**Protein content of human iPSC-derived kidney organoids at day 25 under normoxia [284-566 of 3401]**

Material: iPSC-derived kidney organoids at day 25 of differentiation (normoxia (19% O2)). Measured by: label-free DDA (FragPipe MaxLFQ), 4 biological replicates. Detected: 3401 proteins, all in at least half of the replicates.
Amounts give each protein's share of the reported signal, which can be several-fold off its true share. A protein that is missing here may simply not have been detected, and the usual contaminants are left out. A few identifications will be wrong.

| gene name | protein name | amount (%) | detected in |
| --- | --- | --- | --- |
| COL6A3 | Collagen alpha-3(VI) chain | 0.052 | 4/4 |
| CBX1 | Chromobox protein homolog 1 | 0.052 | 4/4 |
| RAB11B | Ras-related protein Rab-11B | 0.052 | 4/4 |
| CCT3 | T-complex protein 1 subunit gamma | 0.052 | 4/4 |
| UQCRFS1 | Cytochrome b-c1 complex subunit Rieske, mitochondrial | 0.052 | 4/4 |
| MCM6 | DNA replication licensing factor MCM6 | 0.051 | 4/4 |
| LAMC1 | Laminin subunit gamma-1 | 0.051 | 4/4 |
| CCT8 | T-complex protein 1 subunit theta | 0.051 | 4/4 |
| SNRPD3 | Small nuclear ribonucleoprotein Sm D3 | 0.05 | 4/4 |
| CLU | Clusterin | 0.05 | 4/4 |
| PHB1 | Prohibitin 1 | 0.05 | 4/4 |
| CLSTN1 | Calsyntenin-1 | 0.049 | 4/4 |
| CUTA | Protein CutA | 0.049 | 4/4 |
| AKR1A1 | Aldo-keto reductase family 1 member A1 | 0.049 | 4/4 |
| COL6A1 | Collagen alpha-1(VI) chain | 0.049 | 4/4 |
| NES | Nestin | 0.048 | 4/4 |
| ISYNA1 | Inositol-3-phosphate synthase 1 | 0.048 | 4/4 |
| PTPN23 | Tyrosine-protein phosphatase non-receptor type 23 | 0.048 | 4/4 |
| SPTBN1 | Spectrin beta chain, non-erythrocytic 1 | 0.048 | 4/4 |
| ANP32B | Acidic leucine-rich nuclear phosphoprotein 32 family member B | 0.048 | 4/4 |
| FKBP3 | Peptidyl-prolyl cis-trans isomerase FKBP3 | 0.048 | 4/4 |
| LAMB1 | Laminin subunit beta-1 | 0.048 | 4/4 |
| IDH2 | Isocitrate dehydrogenase [NADP], mitochondrial | 0.047 | 4/4 |
| CRABP2 | Cellular retinoic acid-binding protein 2 | 0.047 | 4/4 |
| SH3BGRL3 | SH3 domain-binding glutamic acid-rich-like protein 3 | 0.047 | 4/4 |
| RPL7A | Large ribosomal subunit protein eL8 | 0.047 | 4/4 |
| SEPHS1 | Selenide, water dikinase 1 | 0.047 | 4/4 |
| ANXA4 | Annexin A4 | 0.047 | 4/4 |
| CBX3 | Chromobox protein homolog 3 | 0.047 | 4/4 |
| RPS6 | Small ribosomal subunit protein eS6 | 0.047 | 4/4 |
| THBS1 | Thrombospondin-1 | 0.047 | 4/4 |
| ELAVL1 | ELAV-like protein 1 | 0.047 | 4/4 |
| CRYZ | Quinone oxidoreductase | 0.047 | 4/4 |
| CALU | Calumenin | 0.047 | 4/4 |
| RPL26 | Large ribosomal subunit protein uL24 | 0.046 | 4/4 |
| PLIN3 | Perilipin-3 | 0.046 | 4/4 |
| C11orf54 | Ester hydrolase C11orf54 | 0.046 | 4/4 |
| PFN2 | Profilin-2 | 0.046 | 4/4 |
| PARP1 | Poly [ADP-ribose] polymerase 1 | 0.046 | 4/4 |
| TUFM | Elongation factor Tu, mitochondrial | 0.046 | 4/4 |
| SEPTIN11 | Septin-11 | 0.046 | 4/4 |
| RPS3A | Small ribosomal subunit protein eS1 | 0.046 | 4/4 |
| GATD3B | Glutamine amidotransferase-like class 1 domain-containing protein 3B, mitochondrial | 0.046 | 4/4 |
| DBI | Acyl-CoA-binding protein | 0.045 | 4/4 |
| ATP5PD | ATP synthase peripheral stalk subunit d, mitochondrial | 0.045 | 4/4 |
| RPS15A | Small ribosomal subunit protein uS8 | 0.045 | 4/4 |
| CNDP2 | Cytosolic non-specific dipeptidase | 0.045 | 4/4 |
| NUDT21 | Cleavage and polyadenylation specificity factor subunit 5 | 0.045 | 4/4 |
| MARCKSL1 | MARCKS-related protein | 0.045 | 4/4 |
| CDH3 | Cadherin-3 | 0.045 | 4/4 |
| MACROH2A2 | Core histone macro-H2A.2 | 0.045 | 4/4 |
| ANP32E | Acidic leucine-rich nuclear phosphoprotein 32 family member E | 0.045 | 4/4 |
| DDAH1 | N(G),N(G)-dimethylarginine dimethylaminohydrolase 1 | 0.045 | 4/4 |
| LAMP2 | Lysosome-associated membrane glycoprotein 2 | 0.045 | 4/4 |
| SAFB | Scaffold attachment factor B1 | 0.045 | 4/4 |
| UBE2N | Ubiquitin-conjugating enzyme E2 N | 0.045 | 4/4 |
| HMGN2 | Non-histone chromosomal protein HMG-17 | 0.044 | 4/4 |
| SERBP1 | SERPINE1 mRNA-binding protein 1 | 0.044 | 4/4 |
| AHCY | Adenosylhomocysteinase | 0.044 | 4/4 |
| CTSD | Cathepsin D | 0.044 | 4/4 |
| CBX5 | Chromobox protein homolog 5 | 0.044 | 4/4 |
| SNRPC | U1 small nuclear ribonucleoprotein C | 0.044 | 4/4 |
| EIF5A | Eukaryotic translation initiation factor 5A-1 | 0.044 | 4/4 |
| HSPA9 | Stress-70 protein, mitochondrial | 0.044 | 4/4 |
| AHNAK | Neuroblast differentiation-associated protein AHNAK | 0.044 | 4/4 |
| KIAA1217 | Sickle tail protein homolog | 0.044 | 4/4 |
| MIA3 | Transport and Golgi organization protein 1 homolog | 0.044 | 4/4 |
| EWSR1 | RNA-binding protein EWS | 0.044 | 4/4 |
| RTN4 | Reticulon-4 | 0.043 | 4/4 |
| AK2 | Adenylate kinase 2, mitochondrial | 0.043 | 4/4 |
| RHOA | Transforming protein RhoA | 0.043 | 4/4 |
| FBLN1 | Fibulin-1 | 0.043 | 4/4 |
| ATP5F1A | ATP synthase F(1) complex subunit alpha, mitochondrial | 0.043 | 4/4 |
| CAPZB | F-actin-capping protein subunit beta | 0.043 | 4/4 |
| ERP29 | Endoplasmic reticulum resident protein 29 | 0.043 | 4/4 |
| GDI2 | Rab GDP dissociation inhibitor beta | 0.043 | 4/4 |
| SEPTIN7 | Septin-7 | 0.043 | 4/4 |
| CAP1 | Adenylyl cyclase-associated protein 1 | 0.042 | 4/4 |
| OTUB1 | Ubiquitin thioesterase OTUB1 | 0.042 | 4/4 |
| PCNA | Proliferating cell nuclear antigen | 0.042 | 4/4 |
| RBM8A | RNA-binding protein 8A | 0.042 | 4/4 |
| TUBB3 | Tubulin beta-3 chain | 0.042 | 4/4 |
| RPS20 | Small ribosomal subunit protein uS10 | 0.042 | 4/4 |
| RPL7 | Large ribosomal subunit protein uL30 | 0.042 | 4/4 |
| NARS1 | Asparagine--tRNA ligase, cytoplasmic | 0.042 | 4/4 |
| SSB | Lupus La protein | 0.042 | 4/4 |
| RAB7A | Ras-related protein Rab-7a | 0.041 | 4/4 |
| GLOD4 | Glyoxalase domain-containing protein 4 | 0.041 | 4/4 |
| CCT7 | T-complex protein 1 subunit eta | 0.041 | 4/4 |
| TMSB15A | Thymosin beta-15A | 0.041 | 4/4 |
| UGDH | UDP-glucose 6-dehydrogenase | 0.041 | 4/4 |
| YWHAB | 14-3-3 protein beta/alpha | 0.041 | 4/4 |
| ACTR3 | Actin-related protein 3 | 0.041 | 4/4 |
| CAND1 | Cullin-associated NEDD8-dissociated protein 1 | 0.041 | 4/4 |
| NHERF1 | Na(+)/H(+) exchange regulatory cofactor NHE-RF1 | 0.041 | 4/4 |
| EZR | Ezrin | 0.041 | 4/4 |
| UBE2V2 | Ubiquitin-conjugating enzyme E2 variant 2 | 0.041 | 4/4 |
| KPNB1 | Importin subunit beta-1 | 0.041 | 4/4 |
| RPL13 | Large ribosomal subunit protein eL13 | 0.041 | 4/4 |
| SF3A1 | Splicing factor 3A subunit 1 | 0.041 | 4/4 |
| CCT4 | T-complex protein 1 subunit delta | 0.041 | 4/4 |
| MAGOHB | Protein mago nashi homolog 2 | 0.04 | 4/4 |
| ADH5 | Alcohol dehydrogenase class-3 | 0.04 | 4/4 |
| API5 | Apoptosis inhibitor 5 | 0.04 | 4/4 |
| HNRNPUL2 | Heterogeneous nuclear ribonucleoprotein U-like protein 2 | 0.04 | 4/4 |
| QPRT | Nicotinate-nucleotide pyrophosphorylase [carboxylating] | 0.04 | 4/4 |
| GOT2 | Aspartate aminotransferase, mitochondrial | 0.04 | 4/4 |
| FLNB | Filamin-B | 0.04 | 4/4 |
| PAFAH1B3 | Platelet-activating factor acetylhydrolase IB subunit alpha1 | 0.04 | 4/4 |
| RPS13 | Small ribosomal subunit protein uS15 | 0.039 | 4/4 |
| RPL27A | Large ribosomal subunit protein uL15 | 0.039 | 4/4 |
| GNB1 | Guanine nucleotide-binding protein G(I)/G(S)/G(T) subunit beta-1 | 0.039 | 4/4 |
| CCT2 | T-complex protein 1 subunit beta | 0.039 | 4/4 |
| RNPS1 | RNA-binding protein with serine-rich domain 1 | 0.039 | 4/4 |
| AGRN | Agrin | 0.039 | 4/4 |
| RPS21 | Small ribosomal subunit protein eS21 | 0.039 | 4/4 |
| ALDOC | Fructose-bisphosphate aldolase C | 0.039 | 4/4 |
| SLC25A3 | Solute carrier family 25 member 3 | 0.038 | 4/4 |
| INS | Insulin | 0.038 | 4/4 |
| ACP1 | Low molecular weight phosphotyrosine protein phosphatase | 0.038 | 4/4 |
| RPL24 | Large ribosomal subunit protein eL24 | 0.038 | 4/4 |
| COL6A2 | Collagen alpha-2(VI) chain | 0.038 | 4/4 |
| TMEM109 | Voltage-gated monoatomic cation channel TMEM109 | 0.038 | 4/4 |
| HP1BP3 | Heterochromatin protein 1-binding protein 3 | 0.038 | 4/4 |
| FTL | Ferritin light chain | 0.038 | 4/4 |
| FREM2 | FRAS1-related extracellular matrix protein 2 | 0.038 | 4/4 |
| HSPA4 | Heat shock 70 kDa protein 4 | 0.038 | 4/4 |
| FKBP10 | Peptidyl-prolyl cis-trans isomerase FKBP10 | 0.038 | 4/4 |
| PSMA7 | Proteasome subunit alpha type-7 | 0.038 | 4/4 |
| TPT1 | Translationally-controlled tumor protein | 0.038 | 4/4 |
| BTF3 | Transcription factor BTF3 | 0.038 | 4/4 |
| RPS16 | Small ribosomal subunit protein uS9 | 0.038 | 4/4 |
| RPRD2 | Regulation of nuclear pre-mRNA domain-containing protein 2 | 0.038 | 4/4 |
| TPM1 | Tropomyosin alpha-1 chain | 0.038 | 4/4 |
| RCN1 | Reticulocalbin-1 | 0.037 | 4/4 |
| ACTR1A | Alpha-centractin | 0.037 | 4/4 |
| ALDH7A1 | Alpha-aminoadipic semialdehyde dehydrogenase | 0.037 | 4/4 |
| EMILIN1 | EMILIN-1 | 0.037 | 4/4 |
| RPN1 | Dolichyl-diphosphooligosaccharide--protein glycosyltransferase subunit 1 | 0.037 | 4/4 |
| RPS9 | Small ribosomal subunit protein uS4 | 0.037 | 4/4 |
| RPS4X | Small ribosomal subunit protein eS4, X isoform | 0.037 | 4/4 |
| SF3B3 | Splicing factor 3B subunit 3 | 0.037 | 4/4 |
| PSMA1 | Proteasome subunit alpha type-1 | 0.037 | 4/4 |
| SNRNP70 | U1 small nuclear ribonucleoprotein 70 kDa | 0.037 | 4/4 |
| CS | Citrate synthase, mitochondrial | 0.037 | 4/4 |
| RUVBL1 | RuvB-like 1 | 0.036 | 4/4 |
| FBL | rRNA 2'-O-methyltransferase fibrillarin | 0.036 | 4/4 |
| CAPRIN1 | Caprin-1 | 0.036 | 4/4 |
| HINT1 | Adenosine 5'-monophosphoramidase HINT1 | 0.036 | 4/4 |
| SLC25A5 | ADP/ATP translocase 2 | 0.036 | 4/4 |
| PABPN1 | Polyadenylate-binding protein 2 | 0.036 | 4/4 |
| CLTC | Clathrin heavy chain 1 | 0.036 | 4/4 |
| EIF4H | Eukaryotic translation initiation factor 4H | 0.036 | 4/4 |
| GSTO1 | Glutathione S-transferase omega-1 | 0.036 | 4/4 |
| DYNLL1 | Dynein light chain 1, cytoplasmic | 0.036 | 4/4 |
| EIF4E | Eukaryotic translation initiation factor 4E | 0.036 | 4/4 |
| SUPT16H | FACT complex subunit SPT16 | 0.036 | 4/4 |
| RPL9 | Large ribosomal subunit protein uL6 | 0.036 | 4/4 |
| NPC2 | NPC intracellular cholesterol transporter 2 | 0.035 | 4/4 |
| SNRPE | Small nuclear ribonucleoprotein E | 0.035 | 4/4 |
| XPO1 | Exportin-1 | 0.035 | 4/4 |
| NUMA1 | Nuclear mitotic apparatus protein 1 | 0.035 | 4/4 |
| RPL8 | Large ribosomal subunit protein uL2 | 0.035 | 4/4 |
| LSM3 | U6 snRNA-associated Sm-like protein LSm3 | 0.035 | 4/4 |
| PABPC1 | Polyadenylate-binding protein 1 | 0.035 | 4/4 |
| NME1 | Nucleoside diphosphate kinase A | 0.035 | 4/4 |
| PSMA2 | Proteasome subunit alpha type-2 | 0.035 | 4/4 |
| PHPT1 | 14 kDa phosphohistidine phosphatase | 0.035 | 4/4 |
| ATP5MK | ATP synthase F(0) complex subunit k, mitochondrial | 0.034 | 4/4 |
| IGF2BP3 | Insulin-like growth factor 2 mRNA-binding protein 3 | 0.034 | 4/4 |
| CCT6A | T-complex protein 1 subunit zeta | 0.034 | 4/4 |
| H1-4 | Histone H1.4 | 0.034 | 3/4 |
| ACO2 | Aconitate hydratase, mitochondrial | 0.034 | 4/4 |
| PUF60 | Poly(U)-binding-splicing factor PUF60 | 0.034 | 4/4 |
| PGRMC2 | Membrane-associated progesterone receptor component 2 | 0.034 | 4/4 |
| RPL27 | Large ribosomal subunit protein eL27 | 0.034 | 4/4 |
| RPL22 | Large ribosomal subunit protein eL22 | 0.034 | 4/4 |
| UBE2D2 | Ubiquitin-conjugating enzyme E2 D2 | 0.034 | 4/4 |
| FKBP4 | Peptidyl-prolyl cis-trans isomerase FKBP4 | 0.034 | 4/4 |
| PPT1 | Palmitoyl-protein thioesterase 1 | 0.034 | 4/4 |
| VAPA | Vesicle-associated membrane protein-associated protein A | 0.034 | 4/4 |
| TXNL1 | Thioredoxin-like protein 1 | 0.034 | 4/4 |
| RPL3 | Large ribosomal subunit protein uL3 | 0.034 | 4/4 |
| SRRM2 | Serine/arginine repetitive matrix protein 2 | 0.034 | 4/4 |
| RBM14 | RNA-binding protein 14 | 0.034 | 4/4 |
| CDV3 | Protein CDV3 homolog | 0.033 | 4/4 |
| DSTN | Destrin | 0.033 | 4/4 |
| CCT5 | T-complex protein 1 subunit epsilon | 0.033 | 4/4 |
| ARF3 | ADP-ribosylation factor 3 | 0.033 | 4/4 |
| GSTM3 | Glutathione S-transferase Mu 3 | 0.033 | 4/4 |
| GGH | Gamma-glutamyl hydrolase | 0.033 | 4/4 |
| NAP1L4 | Nucleosome assembly protein 1-like 4 | 0.033 | 4/4 |
| PPA1 | Inorganic pyrophosphatase | 0.033 | 4/4 |
| PSMB3 | Proteasome subunit beta type-3 | 0.033 | 4/4 |
| DCTN2 | Dynactin subunit 2 | 0.033 | 4/4 |
| HSD17B10 | 3-hydroxyacyl-CoA dehydrogenase type-2 | 0.033 | 4/4 |
| PRKDC | DNA-dependent protein kinase catalytic subunit | 0.033 | 4/4 |
| SNRPF | Small nuclear ribonucleoprotein F | 0.032 | 4/4 |
| GTF2I | General transcription factor II-I | 0.032 | 4/4 |
| ACAA2 | 3-ketoacyl-CoA thiolase, mitochondrial | 0.032 | 4/4 |
| SEPTIN9 | Septin-9 | 0.032 | 4/4 |
| GSR | Glutathione reductase, mitochondrial | 0.032 | 4/4 |
| SNX2 | Sorting nexin-2 | 0.032 | 4/4 |
| PSPC1 | Paraspeckle component 1 | 0.032 | 4/4 |
| RNH1 | Ribonuclease inhibitor | 0.032 | 4/4 |
| CLIC4 | Chloride intracellular channel protein 4 | 0.032 | 4/4 |
| H1-1 | Histone H1.1 | 0.032 | 4/4 |
| RRBP1 | Ribosome-binding protein 1 | 0.032 | 4/4 |
| CAPG | Macrophage-capping protein | 0.031 | 4/4 |
| DHX15 | ATP-dependent RNA helicase DHX15 | 0.031 | 4/4 |
| YWHAH | 14-3-3 protein eta | 0.031 | 4/4 |
| GNS | N-acetylglucosamine-6-sulfatase | 0.031 | 4/4 |
| LAMP1 | Lysosome-associated membrane glycoprotein 1 | 0.031 | 4/4 |
| UBE2I | SUMO-conjugating enzyme UBC9 | 0.031 | 4/4 |
| RPL30 | Large ribosomal subunit protein eL30 | 0.031 | 4/4 |
| NID2 | Nidogen-2 | 0.031 | 4/4 |
| DEK | Protein DEK | 0.031 | 4/4 |
| UBR4 | E3 ubiquitin-protein ligase UBR4 | 0.031 | 4/4 |
| PTGR1 | Prostaglandin reductase 1 | 0.031 | 4/4 |
| RPL13A | Large ribosomal subunit protein uL13 | 0.031 | 4/4 |
| SLC25A6 | ADP/ATP translocase 3 | 0.031 | 4/4 |
| BDH2 | Dehydrogenase/reductase SDR family member 6 | 0.031 | 4/4 |
| PDAP1 | 28 kDa heat- and acid-stable phosphoprotein | 0.031 | 4/4 |
| COTL1 | Coactosin-like protein | 0.03 | 4/4 |
| CYB5B | Cytochrome b5 type B | 0.03 | 4/4 |
| CZIB | CXXC motif containing zinc binding protein | 0.03 | 4/4 |
| EIF4A2 | Eukaryotic initiation factor 4A-II | 0.03 | 4/4 |
| CCAR2 | Cell cycle and apoptosis regulator protein 2 | 0.03 | 4/4 |
| PSMD4 | 26S proteasome non-ATPase regulatory subunit 4 | 0.03 | 4/4 |
| RPL18A | Large ribosomal subunit protein eL20 | 0.03 | 4/4 |
| TFG | Protein TFG | 0.03 | 4/4 |
| BSG | Basigin | 0.03 | 4/4 |
| UBQLN1 | Ubiquilin-1 | 0.03 | 4/4 |
| RBM39 | RNA-binding protein 39 | 0.03 | 4/4 |
| EEF1G | Elongation factor 1-gamma | 0.03 | 4/4 |
| TPD52L2 | Tumor protein D54 | 0.03 | 4/4 |
| SOD2 | Superoxide dismutase [Mn], mitochondrial | 0.03 | 4/4 |
| ATIC | Bifunctional purine biosynthesis protein ATIC | 0.03 | 4/4 |
| IGF2BP2 | Insulin-like growth factor 2 mRNA-binding protein 2 | 0.03 | 4/4 |
| SNRPA1 | U2 small nuclear ribonucleoprotein A' | 0.03 | 4/4 |
| MAP4 | Microtubule-associated protein 4 | 0.03 | 4/4 |
| NUTF2 | Nuclear transport factor 2 | 0.03 | 4/4 |
| PA2G4 | Proliferation-associated protein 2G4 | 0.03 | 4/4 |
| RBM4 | RNA-binding protein 4 | 0.03 | 4/4 |
| PSMB1 | Proteasome subunit beta type-1 | 0.029 | 4/4 |
| UQCRB | Cytochrome b-c1 complex subunit 7 | 0.029 | 4/4 |
| ATP1A1 | Sodium/potassium-transporting ATPase subunit alpha-1 | 0.029 | 4/4 |
| RCC2 | Protein RCC2 | 0.029 | 4/4 |
| G3BP1 | Ras GTPase-activating protein-binding protein 1 | 0.029 | 4/4 |
| LAMTOR5 | Ragulator complex protein LAMTOR5 | 0.029 | 4/4 |
| SARNP | SAP domain-containing ribonucleoprotein | 0.029 | 4/4 |
| ATP5F1D | ATP synthase F(1) complex subunit delta, mitochondrial | 0.029 | 4/4 |
| TLN1 | Talin-1 | 0.029 | 4/4 |
| CARHSP1 | Calcium-regulated heat-stable protein 1 | 0.029 | 4/4 |
| ECI1 | Enoyl-CoA delta isomerase 1, mitochondrial | 0.029 | 4/4 |
| CLTA | Clathrin light chain A | 0.029 | 4/4 |
| RPS11 | Small ribosomal subunit protein uS17 | 0.029 | 4/4 |
| SMAP | Small acidic protein | 0.029 | 4/4 |
| ARPC5 | Actin-related protein 2/3 complex subunit 5 | 0.029 | 4/4 |
| SKP1 | S-phase kinase-associated protein 1 | 0.029 | 4/4 |
| CTNNA1 | Catenin alpha-1 | 0.029 | 4/4 |
| LRRC41 | Leucine-rich repeat-containing protein 41 | 0.029 | 3/4 |
| HDAC2 | Histone deacetylase 2 | 0.029 | 4/4 |
| TJP1 | Tight junction protein 1 | 0.029 | 4/4 |
| TAF1 | Transcription initiation factor TFIID subunit 1 | 0.029 | 4/4 |
| CPSF6 | Cleavage and polyadenylation specificity factor subunit 6 | 0.029 | 4/4 |
| APPL2 | DCC-interacting protein 13-beta | 0.029 | 4/4 |
| CPXM1 | Probable carboxypeptidase X1 | 0.029 | 4/4 |
| CNBP | CCHC-type zinc finger nucleic acid binding protein | 0.029 | 4/4 |
| SNU13 | NHP2-like protein 1 | 0.029 | 4/4 |
| AK3 | GTP:AMP phosphotransferase AK3, mitochondrial | 0.029 | 4/4 |
| CTBP1 | C-terminal-binding protein 1 | 0.028 | 4/4 |
| PRDX4 | Peroxiredoxin-4 | 0.028 | 4/4 |
| SSR1 | Translocon-associated protein subunit alpha | 0.028 | 4/4 |
| RPS27 | Small ribosomal subunit protein eS27 | 0.028 | 4/4 |
| DERPC | Decreased expression in renal and prostate cancer protein | 0.028 | 4/4 |
| SSBP1 | Single-stranded DNA-binding protein, mitochondrial | 0.028 | 4/4 |
| ATP5PF | ATP synthase peripheral stalk subunit F6, mitochondrial | 0.028 | 4/4 |
| BLMH | Bleomycin hydrolase | 0.028 | 4/4 |
| HYOU1 | Hypoxia up-regulated protein 1 | 0.028 | 4/4 |
| MAT2A | S-adenosylmethionine synthase isoform type-2 | 0.028 | 4/4 |
| TP53BP1 | TP53-binding protein 1 | 0.028 | 4/4 |
| CBR1 | Carbonyl reductase [NADPH] 1 | 0.028 | 4/4 |